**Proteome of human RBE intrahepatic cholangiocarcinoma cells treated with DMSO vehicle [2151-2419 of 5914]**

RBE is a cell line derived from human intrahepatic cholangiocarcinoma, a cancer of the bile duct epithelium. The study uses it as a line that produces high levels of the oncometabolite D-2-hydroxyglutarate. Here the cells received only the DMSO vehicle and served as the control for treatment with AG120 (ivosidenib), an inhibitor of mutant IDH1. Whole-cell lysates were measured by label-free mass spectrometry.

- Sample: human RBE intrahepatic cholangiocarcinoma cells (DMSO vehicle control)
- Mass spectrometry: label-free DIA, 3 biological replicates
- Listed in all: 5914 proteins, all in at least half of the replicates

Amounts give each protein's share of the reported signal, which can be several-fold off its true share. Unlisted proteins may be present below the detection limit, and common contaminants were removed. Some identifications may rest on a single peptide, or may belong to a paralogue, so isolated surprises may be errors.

2151. CCS (Copper chaperone for superoxide dismutase) [O14618]: 84 ppm
2152. KIF23 (Kinesin-like protein KIF23) [Q02241]: 84 ppm
2153. ENAH (Protein enabled homolog) [Q8N8S7]: 84 ppm
2154. VAMP2 (Vesicle-associated membrane protein 2) [P63027]: 84 ppm
2155. CYCS (Cytochrome c) [P99999]: 83 ppm
2156. EBP (3-beta-hydroxysteroid-Delta(8),Delta(7)-isomerase) [Q15125]: 83 ppm
2157. AAK1 (AP2-associated protein kinase 1) [A0A096LP25]: 83 ppm
2158. CHORDC1 (Cysteine and histidine-rich domain-containing protein 1) [Q9UHD1]: 83 ppm
2159. WDR43 (WD repeat-containing protein 43) [Q15061]: 83 ppm
2160. FLAD1 (FAD synthase) [Q8NFF5]: 83 ppm
2161. LDAH (Lipid droplet-associated hydrolase) [Q9H6V9]: 83 ppm
2162. ABHD12 (Lysophosphatidylserine lipase ABHD12) [Q8N2K0]: 83 ppm
2163. MRPS30 (Large ribosomal subunit protein mL65) [Q9NP92]: 83 ppm
2164. SMARCC2 (SWI/SNF complex subunit SMARCC2) [Q8TAQ2]: 83 ppm
2165. CCDC137 (Coiled-coil domain-containing protein 137) [Q6PK04]: 83 ppm
2166. ECE1 (Endothelin-converting enzyme 1) [P42892]: 83 ppm
2167. GLYR1 (Cytokine-like nuclear factor N-PAC) [Q49A26]: 83 ppm
2168. XPOT (Exportin-T) [O43592]: 83 ppm
2169. SAE1 (SUMO-activating enzyme subunit 1) [Q9UBE0]: 83 ppm
2170. ARFGAP2 (ADP-ribosylation factor GTPase-activating protein 2) [Q8N6H7]: 83 ppm
2171. STX12 (Syntaxin-12) [Q86Y82]: 83 ppm
2172. METTL13 (eEF1A lysine and N-terminal methyltransferase) [Q8N6R0]: 83 ppm
2173. CCNY (Cyclin-Y) [Q8ND76]: 83 ppm
2174. PPP2R5D (Serine/threonine-protein phosphatase 2A 56 kDa regulatory subunit delta isoform) [Q14738]: 83 ppm
2175. CWC27 (Spliceosome-associated protein CWC27 homolog) [Q6UX04]: 83 ppm
2176. ARHGAP26 (Rho GTPase-activating protein 26) [Q9UNA1]: 82 ppm
2177. ACBD5 (Acyl-CoA-binding domain-containing protein 5) [A0A7I2V2Y9]: 82 ppm
2178. UBE2I (SUMO-conjugating enzyme UBC9) [P63279]: 82 ppm
2179. NAXE (NAD(P)H-hydrate epimerase) [Q8NCW5]: 82 ppm
2180. AHCYL1 (S-adenosylhomocysteine hydrolase-like protein 1) [O43865]: 82 ppm
2181. SDF2L1 (Stromal cell-derived factor 2-like protein 1) [Q9HCN8]: 82 ppm
2182. SUB1 (Activated RNA polymerase II transcriptional coactivator p15) [P53999]: 82 ppm
2183. TFCP2 (Alpha-globin transcription factor CP2) [Q12800]: 82 ppm
2184. DECR2 (Peroxisomal 2,4-dienoyl-CoA reductase [(3E)-enoyl-CoA-producing]) [Q9NUI1]: 82 ppm
2185. OGFOD1 (Prolyl 3-hydroxylase OGFOD1) [Q8N543]: 82 ppm
2186. TMEM201 (Transmembrane protein 201) [Q5SNT2]: 82 ppm
2187. ASH2L (Set1/Ash2 histone methyltransferase complex subunit ASH2) [Q9UBL3]: 82 ppm
2188. CEBPZ (CCAAT/enhancer-binding protein zeta) [Q03701]: 82 ppm
2189. GPX8 (Probable glutathione peroxidase 8) [Q8TED1]: 82 ppm
2190. PTBP3 (Polypyrimidine tract-binding protein 3) [O95758]: 82 ppm
2191. FADS1 (Acyl-CoA (8-3)-desaturase) [O60427]: 82 ppm
2192. LAMTOR5 (Ragulator complex protein LAMTOR5) [O43504]: 82 ppm
2193. HIRIP3 (HIRA-interacting protein 3) [Q9BW71]: 82 ppm
2194. GMPPA (Mannose-1-phosphate guanylyltransferase regulatory subunit alpha) [Q96IJ6]: 82 ppm
2195. ABI2 (Abl interactor 2) [Q9NYB9]: 82 ppm
2196. GSTZ1 (Maleylacetoacetate isomerase) [O43708]: 81 ppm
2197. STRBP (Spermatid perinuclear RNA-binding protein) [Q96SI9]: 81 ppm
2198. RAB1C (Putative Ras-related protein Rab-1C) [Q92928]: 81 ppm
2199. ACP6 (Lysophosphatidic acid phosphatase type 6) [Q9NPH0]: 81 ppm
2200. SH3BGRL3 (SH3 domain-binding glutamic acid-rich-like protein 3) [Q9H299]: 81 ppm
2201. C11orf68 (UPF0696 protein C11orf68) [Q9H3H3]: 81 ppm
2202. BCL2L1 (Bcl-2-like protein 1) [Q07817]: 81 ppm
2203. SLC25A12 (Electrogenic aspartate/glutamate antiporter SLC25A12, mitochondrial) [O75746]: 81 ppm
2204. INTS1 (Integrator complex subunit 1) [Q8N201]: 81 ppm
2205. RPA2 (Replication protein A 32 kDa subunit) [P15927]: 81 ppm
2206. PTPN23 (Tyrosine-protein phosphatase non-receptor type 23) [Q9H3S7]: 81 ppm
2207. DDX39A (ATP-dependent RNA helicase DDX39A) [O00148]: 81 ppm
2208. NUMB (Protein numb homolog) [P49757]: 81 ppm
2209. MTO1 (Protein MTO1 homolog, mitochondrial) [A0A7P0Z4R0]: 81 ppm
2210. DRAP1 (Dr1-associated corepressor) [Q14919]: 81 ppm
2211. CLPP (ATP-dependent Clp protease proteolytic subunit, mitochondrial) [Q16740]: 81 ppm
2212. ARID1A (AT-rich interactive domain-containing protein 1A) [O14497]: 81 ppm
2213. UNG (Uracil-DNA glycosylase) [P13051]: 81 ppm
2214. DAXX (Death domain-associated protein 6) [Q9UER7]: 81 ppm
2215. IBA57 (Iron-sulfur cluster assembly factor IBA57, mitochondrial) [Q5T440]: 81 ppm
2216. SAR1A (Small COPII coat GTPase SAR1A) [Q9NR31]: 81 ppm
2217. APAF1 (Apoptotic protease-activating factor 1) [O14727]: 80 ppm
2218. KYAT1 (Kynurenine--oxoglutarate transaminase 1) [Q16773]: 80 ppm
2219. FOXK1 (Forkhead box protein K1) [P85037]: 80 ppm
2220. ABHD16A (Phosphatidylserine lipase ABHD16A) [O95870]: 80 ppm
2221. LANCL1 (Glutathione S-transferase LANCL1) [O43813]: 80 ppm
2222. KDM4A (Lysine-specific demethylase 4A) [O75164]: 80 ppm
2223. SULT1A3/SULT1A4 (Sulfotransferase 1A3) [P0DMM9]: 80 ppm
2224. CSNK2A2 (Casein kinase II subunit alpha') [P19784]: 80 ppm
2225. SNX17 (Sorting nexin-17) [Q15036]: 80 ppm
2226. MGME1 (Mitochondrial genome maintenance exonuclease 1) [Q9BQP7]: 80 ppm
2227. TOX4 (TOX high mobility group box family member 4) [O94842]: 80 ppm
2228. ZNF207 (BUB3-interacting and GLEBS motif-containing protein ZNF207) [O43670]: 80 ppm
2229. ZNF622 (Cytoplasmic 60S subunit biogenesis factor ZNF622) [Q969S3]: 80 ppm
2230. ELF1 (ETS-related transcription factor Elf-1) [P32519]: 80 ppm
2231. MAP1S (Microtubule-associated protein 1S) [Q66K74]: 80 ppm
2232. AGO2 (Protein argonaute-2) [Q9UKV8]: 80 ppm
2233. MPDU1 (Mannose-P-dolichol utilization defect 1 protein) [O75352]: 80 ppm
2234. ADD2 (Beta-adducin) [P35612]: 80 ppm
2235. NOL3 (Nucleolar protein 3) [O60936]: 80 ppm
2236. PIGS (GPI-anchor transamidase component PIGS) [Q96S52]: 80 ppm
2237. ATP6V1C1 (V-type proton ATPase subunit C 1) [P21283]: 80 ppm
2238. RIOK1 (Serine/threonine-protein kinase RIO1) [Q9BRS2]: 80 ppm
2239. COPS4 (COP9 signalosome complex subunit 4) [Q9BT78]: 80 ppm
2240. CACNA2D1 (Voltage-dependent calcium channel subunit alpha-2/delta-1) [P54289]: 80 ppm
2241. TXNDC12 (Thioredoxin domain-containing protein 12) [O95881]: 80 ppm
2242. MTR (Methionine synthase) [Q99707]: 80 ppm
2243. NOC4L (Nucleolar complex protein 4 homolog) [Q9BVI4]: 80 ppm
2244. NPEPL1 (Probable aminopeptidase NPEPL1) [Q8NDH3]: 80 ppm
2245. RAVER1 (Ribonucleoprotein PTB-binding 1) [A0A087WZ13]: 80 ppm
2246. ANKFY1 (Rabankyrin-5) [Q9P2R3]: 80 ppm
2247. CDC5L (Cell division cycle 5-like protein) [Q99459]: 80 ppm
2248. GNL1 (Guanine nucleotide-binding protein-like 1) [P36915]: 80 ppm
2249. POLR2B (DNA-directed RNA polymerase II subunit RPB2) [P30876]: 80 ppm
2250. IDE (Insulin-degrading enzyme) [P14735]: 80 ppm
2251. C2orf76 (UPF0538 protein C2orf76) [Q3KRA6]: 79 ppm, seen in 2 of 3
2252. EFCAB14 (EF-hand calcium-binding domain-containing protein 14) [O75071]: 79 ppm
2253. MBD2 (Methyl-CpG-binding domain protein 2) [Q9UBB5]: 79 ppm
2254. GCLC (Glutamate--cysteine ligase catalytic subunit) [P48506]: 79 ppm
2255. GLS (Glutaminase) [B8ZZA8]: 79 ppm
2256. PDF (Peptide deformylase, mitochondrial) [Q9HBH1]: 79 ppm
2257. FKBP5 (Peptidyl-prolyl cis-trans isomerase FKBP5) [Q13451]: 79 ppm
2258. TRNT1 (CCA tRNA nucleotidyltransferase 1, mitochondrial) [Q96Q11]: 79 ppm
2259. RAD51AP2 (RAD51-associated protein 2) [Q09MP3]: 79 ppm
2260. MVD (Diphosphomevalonate decarboxylase) [P53602]: 79 ppm
2261. PRP4K (Serine/threonine-protein kinase PRP4 homolog) [Q13523]: 79 ppm
2262. BRD2 (Bromodomain-containing protein 2) [P25440]: 79 ppm
2263. GOLGA7 (Golgin subfamily A member 7) [Q7Z5G4]: 79 ppm
2264. PITRM1 (Presequence protease, mitochondrial) [Q5JRX3]: 79 ppm
2265. FRMD8 (FERM domain-containing protein 8) [Q9BZ67]: 79 ppm
2266. ARMC6 (Armadillo repeat-containing protein 6) [Q6NXE6]: 79 ppm
2267. PRRC2C (Protein PRRC2C) [E7EPN9]: 79 ppm
2268. RFC5 (Replication factor C subunit 5) [P40937]: 79 ppm
2269. AARS2 (Alanine--tRNA ligase, mitochondrial) [Q5JTZ9]: 79 ppm
2270. TIMM50 (Mitochondrial import inner membrane translocase subunit TIM50) [Q3ZCQ8]: 79 ppm
2271. ATP1B3 (Sodium/potassium-transporting ATPase subunit beta-3) [P54709]: 79 ppm
2272. UBXN4 (UBX domain-containing protein 4) [Q92575]: 79 ppm
2273. SCAF8 (SR-related and CTD-associated factor 8) [Q9UPN6]: 79 ppm
2274. S100A13 (Protein S100-A13) [Q99584]: 79 ppm
2275. ARMC8 (Armadillo repeat-containing protein 8) [Q8IUR7]: 79 ppm
2276. KMT2A (Histone-lysine N-methyltransferase 2A) [Q03164]: 79 ppm
2277. FAM50A (Protein FAM50A) [Q14320]: 78 ppm
2278. THUMPD1 (THUMP domain-containing protein 1) [Q9NXG2]: 78 ppm
2279. MRPS33 (Small ribosomal subunit protein mS33) [Q9Y291]: 78 ppm
2280. CISD1 (CDGSH iron-sulfur domain-containing protein 1) [Q9NZ45]: 78 ppm
2281. STAM (Signal transducing adapter molecule 1) [Q92783]: 78 ppm
2282. SUDS3 (Sin3 histone deacetylase corepressor complex component SDS3) [Q9H7L9]: 78 ppm
2283. BSG (Basigin) [P35613]: 78 ppm
2284. MCM3AP (Germinal-center associated nuclear protein) [O60318]: 78 ppm
2285. A0A0B4J2A0 (FGGY_N domain-containing protein): 78 ppm
2286. ECI2 (Enoyl-CoA delta isomerase 2) [O75521]: 78 ppm
2287. GRHPR (Glyoxylate reductase/hydroxypyruvate reductase) [Q9UBQ7]: 78 ppm
2288. TAF9 (Transcription initiation factor TFIID subunit 9) [Q16594]: 78 ppm
2289. COG6 (Conserved oligomeric Golgi complex subunit 6) [Q9Y2V7]: 78 ppm
2290. ANXA8 (Annexin A8) [P13928]: 78 ppm, seen in 2 of 3
2291. FIP1L1 (Pre-mRNA 3'-end-processing factor FIP1) [Q6UN15]: 78 ppm
2292. UBE4A (Ubiquitin conjugation factor E4 A) [Q14139]: 78 ppm
2293. TTC9C (Tetratricopeptide repeat protein 9C) [Q8N5M4]: 78 ppm
2294. TRA2B (Transformer-2 protein homolog beta) [P62995]: 78 ppm
2295. RBMS1 (RNA-binding motif, single-stranded-interacting protein 1) [P29558]: 78 ppm
2296. PAPSS1 (Bifunctional 3'-phosphoadenosine 5'-phosphosulfate synthase 1) [O43252]: 78 ppm
2297. NARS2 (Asparaginyl-tRNA synthetase) [Q96I59]: 78 ppm
2298. INCENP (Inner centromere protein) [Q9NQS7]: 78 ppm
2299. NUP37 (Nucleoporin Nup37) [Q8NFH4]: 78 ppm
2300. U2SURP (U2 snRNP-associated SURP motif-containing protein) [O15042]: 78 ppm
2301. UTP23 (rRNA-processing protein UTP23 homolog) [Q9BRU9]: 78 ppm
2302. PACSIN2 (Protein kinase C and casein kinase substrate in neurons protein 2) [Q9UNF0]: 78 ppm
2303. NUDT3 (Diphosphoinositol polyphosphate phosphohydrolase 1) [O95989]: 78 ppm
2304. DDRGK1 (DDRGK domain-containing protein 1) [Q96HY6]: 78 ppm
2305. CENPF (Centromere protein F) [P49454]: 78 ppm
2306. NUP188 (Nucleoporin NUP188) [Q5SRE5]: 78 ppm
2307. PALM2AKAP2 (PALM2-AKAP2 fusion protein) [Q9Y2D5]: 77 ppm
2308. DCTN6 (Dynactin subunit 6) [O00399]: 77 ppm
2309. GYG1 (Glycogenin-1) [P46976]: 77 ppm
2310. CHD1L (Chromodomain-helicase-DNA-binding protein 1-like) [Q86WJ1]: 77 ppm
2311. FBXL8 (F-box/LRR-repeat protein 8) [Q96CD0]: 77 ppm
2312. SGTA (Small glutamine-rich tetratricopeptide repeat-containing protein alpha) [O43765]: 77 ppm
2313. ENSA (Alpha-endosulfine) [O43768]: 77 ppm
2314. AK3 (GTP:AMP phosphotransferase AK3, mitochondrial) [Q9UIJ7]: 77 ppm
2315. SEMA3C (Semaphorin-3C) [Q99985]: 77 ppm
2316. EWSR1 (RNA-binding protein EWS) [Q01844]: 77 ppm
2317. HACD3 (Very-long-chain (3R)-3-hydroxyacyl-CoA dehydratase 3) [Q9P035]: 77 ppm
2318. DCTN2 (Dynactin subunit 2) [Q13561]: 77 ppm
2319. PEX14 (Peroxisomal membrane protein PEX14) [O75381]: 77 ppm
2320. RNASET2 (Ribonuclease T2) [O00584]: 77 ppm
2321. PARN (Poly(A)-specific ribonuclease PARN) [O95453]: 77 ppm
2322. FAM133B/FAM133A (Protein FAM133B) [Q5BKY9]: 77 ppm, seen in 2 of 3
2323. CDKN2AIP (CDKN2A-interacting protein) [Q9NXV6]: 77 ppm
2324. ITGAM (Integrin alpha-M) [P11215]: 77 ppm
2325. CDC42BPB (Serine/threonine-protein kinase MRCK beta) [Q9Y5S2]: 77 ppm
2326. RBM19 (Probable RNA-binding protein 19) [Q9Y4C8]: 77 ppm
2327. NEDD8 (Ubiquitin-like protein NEDD8) [Q15843]: 77 ppm
2328. PKP2 (Plakophilin-2) [Q99959]: 77 ppm
2329. PFDN5 (Prefoldin subunit 5) [Q99471]: 77 ppm
2330. CCDC124 (Coiled-coil domain-containing protein 124) [Q96CT7]: 77 ppm
2331. SMIM12 (Small integral membrane protein 12) [Q96EX1]: 77 ppm
2332. WAPL (Wings apart-like protein homolog) [Q7Z5K2]: 77 ppm
2333. ATP13A3 (Polyamine-transporting ATPase 13A3) [Q9H7F0]: 77 ppm
2334. GGT1 (Glutathione hydrolase 1 proenzyme) [P19440]: 77 ppm
2335. MRPS17 (Small ribosomal subunit protein uS17m) [Q9Y2R5]: 77 ppm
2336. STAT6 (Signal transducer and activator of transcription 6) [P42226]: 77 ppm
2337. LTA4H (Leukotriene A-4 hydrolase) [P09960]: 77 ppm
2338. HMOX2 (Heme oxygenase 2) [P30519]: 76 ppm
2339. C1orf122 (Uncharacterized protein C1orf122) [Q6ZSJ8]: 76 ppm
2340. HAUS8 (HAUS augmin-like complex subunit 8) [Q9BT25]: 76 ppm
2341. NDUFS8 (NADH dehydrogenase [ubiquinone] iron-sulfur protein 8, mitochondrial) [O00217]: 76 ppm
2342. NDUFA4 (Cytochrome c oxidase subunit NDUFA4) [O00483]: 76 ppm
2343. TFB2M (Dimethyladenosine transferase 2, mitochondrial) [Q9H5Q4]: 76 ppm
2344. NCBP2 (Nuclear cap-binding protein subunit 2) [P52298]: 76 ppm
2345. PLPBP (Pyridoxal phosphate homeostasis protein) [O94903]: 76 ppm
2346. TTYH3 (Protein tweety homolog 3) [Q9C0H2]: 76 ppm
2347. MRPL57 (Large ribosomal subunit protein mL63) [Q9BQC6]: 76 ppm
2348. CORO7-PAM16 (Coronin) [A0A0A6YYL4]: 76 ppm
2349. QTRT2 (Queuine tRNA-ribosyltransferase accessory subunit 2) [Q9H974]: 76 ppm
2350. RNASEH2C (Ribonuclease H2 subunit C) [Q8TDP1]: 76 ppm
2351. HPCAL1/HPCA (Hippocalcin-like protein 1) [P37235]: 76 ppm
2352. GSDMD (Gasdermin-D) [P57764]: 76 ppm
2353. PRKAA1 (5'-AMP-activated protein kinase catalytic subunit alpha-1) [Q13131]: 76 ppm
2354. EED (Polycomb protein EED) [O75530]: 76 ppm
2355. FARP1 (FERM, ARHGEF and pleckstrin domain-containing protein 1) [Q9Y4F1]: 76 ppm
2356. CHST14 (Carbohydrate sulfotransferase 14) [Q8NCH0]: 76 ppm
2357. ARHGAP29 (Rho GTPase-activating protein 29) [Q52LW3]: 76 ppm
2358. PLAA (Phospholipase A-2-activating protein) [Q9Y263]: 76 ppm
2359. ADK (Adenosine kinase) [P55263]: 76 ppm
2360. SMIM20 (Small integral membrane protein 20) [Q8N5G0]: 76 ppm
2361. SMYD5 (Protein-lysine N-trimethyltransferase SMYD5) [Q6GMV2]: 76 ppm
2362. FAF1 (FAS-associated factor 1) [Q9UNN5]: 76 ppm
2363. ASB6 (Ankyrin repeat and SOCS box protein 6) [Q9NWX5]: 76 ppm
2364. TOR1A (Torsin-1A) [O14656]: 76 ppm
2365. BLVRA (Biliverdin reductase A) [P53004]: 76 ppm
2366. MAPK14 (Mitogen-activated protein kinase 14) [Q16539]: 76 ppm
2367. DCXR (L-xylulose reductase) [Q7Z4W1]: 76 ppm
2368. SERPINB8 (Serpin B8) [P50452]: 76 ppm
2369. AKAP1 (A-kinase anchor protein 1, mitochondrial) [Q92667]: 76 ppm
2370. AKT1S1 (Proline-rich AKT1 substrate 1) [Q96B36]: 76 ppm
2371. HS2ST1 (Heparan sulfate 2-O-sulfotransferase 1) [Q7LGA3]: 76 ppm
2372. TUSC2 (Tumor suppressor candidate 2) [O75896]: 75 ppm
2373. RNGTT (mRNA-capping enzyme) [O60942]: 75 ppm
2374. WNK2 (Serine/threonine-protein kinase WNK2) [Q9Y3S1]: 75 ppm
2375. RAB21 (Ras-related protein Rab-21) [Q9UL25]: 75 ppm
2376. GRB2 (Growth factor receptor-bound protein 2) [P62993]: 75 ppm
2377. MIA3 (Transport and Golgi organization protein 1 homolog) [Q5JRA6]: 75 ppm
2378. COMMD9 (COMM domain-containing protein 9) [Q9P000]: 75 ppm
2379. COX6A1 (Cytochrome c oxidase subunit 6A1, mitochondrial) [P12074]: 75 ppm
2380. MAP7D1 (MAP7 domain-containing protein 1) [Q3KQU3]: 75 ppm
2381. VCAN (Versican core protein) [P13611]: 75 ppm
2382. GAA (Lysosomal alpha-glucosidase) [P10253]: 75 ppm
2383. TBCE (Tubulin-specific chaperone E) [Q15813]: 75 ppm
2384. UCK2 (Uridine-cytidine kinase 2) [Q9BZX2]: 75 ppm
2385. CPSF4 (Cleavage and polyadenylation specificity factor subunit 4) [O95639]: 75 ppm
2386. PHF8 (Histone lysine demethylase PHF8) [Q9UPP1]: 75 ppm
2387. PRMT5 (Protein arginine N-methyltransferase 5) [O14744]: 75 ppm
2388. RBX1 (E3 ubiquitin-protein ligase RBX1) [P62877]: 75 ppm
2389. RNPS1 (RNA-binding protein with serine-rich domain 1) [Q15287]: 75 ppm
2390. MTHFS (5-formyltetrahydrofolate cyclo-ligase) [P49914]: 75 ppm
2391. CREG1 (Protein CREG1) [O75629]: 75 ppm
2392. CCZ1B/CCZ1 (Vacuolar fusion protein CCZ1 homolog B) [P86790]: 75 ppm
2393. AP1B1 (AP-1 complex subunit beta-1) [Q10567]: 75 ppm
2394. IQGAP3 (Ras GTPase-activating-like protein IQGAP3) [Q86VI3]: 75 ppm
2395. ACOT1 (Acyl-coenzyme A thioesterase 1) [Q86TX2]: 75 ppm
2396. ACSL1 (Long-chain-fatty-acid--CoA ligase 1) [P33121]: 75 ppm
2397. ZMYND8 (MYND-type zinc finger-containing chromatin reader ZMYND8) [Q9ULU4]: 75 ppm
2398. EIF4E2 (Eukaryotic translation initiation factor 4E type 2) [O60573]: 75 ppm
2399. RCOR1 (REST corepressor 1) [Q9UKL0]: 75 ppm
2400. IRF2BPL (Probable E3 ubiquitin-protein ligase IRF2BPL) [Q9H1B7]: 75 ppm
2401. PPP6C (Serine/threonine-protein phosphatase 6 catalytic subunit) [O00743]: 75 ppm
2402. PCM1 (Pericentriolar material 1 protein) [Q15154]: 75 ppm
2403. CIP2A (Protein CIP2A) [Q8TCG1]: 74 ppm
2404. RARS2 (Probable arginine--tRNA ligase, mitochondrial) [Q5T160]: 74 ppm
2405. CMC1 (COX assembly mitochondrial protein homolog) [Q7Z7K0]: 74 ppm
2406. RNASEH2B (Ribonuclease H2 subunit B) [Q5TBB1]: 74 ppm
2407. UBAC2 (Ubiquitin-associated domain-containing protein 2) [Q8NBM4]: 74 ppm
2408. GBA1 (Lysosomal acid glucosylceramidase) [P04062]: 74 ppm
2409. LAMA3 (Laminin subunit alpha-3) [K7EQ42]: 74 ppm, seen in 2 of 3
2410. PIK3C3 (Phosphatidylinositol 3-kinase catalytic subunit type 3) [Q8NEB9]: 74 ppm
2411. RBPMS (RNA-binding protein with multiple splicing) [Q93062]: 74 ppm
2412. DGKZ (Diacylglycerol kinase zeta) [Q13574]: 74 ppm
2413. SOCS6 (Suppressor of cytokine signaling 6) [O14544]: 74 ppm
2414. DBI (Acyl-CoA-binding protein) [P07108]: 74 ppm
2415. GLDC (Glycine dehydrogenase (decarboxylating), mitochondrial) [P23378]: 74 ppm
2416. COMTD1 (Catechol O-methyltransferase domain-containing protein 1) [Q86VU5]: 74 ppm
2417. NUP205 (Nuclear pore complex protein Nup205) [Q92621]: 74 ppm
2418. IGFBP4 (Insulin-like growth factor-binding protein 4) [P22692]: 74 ppm
2419. WDR13 (WD repeat-containing protein 13) [Q9H1Z4]: 74 ppm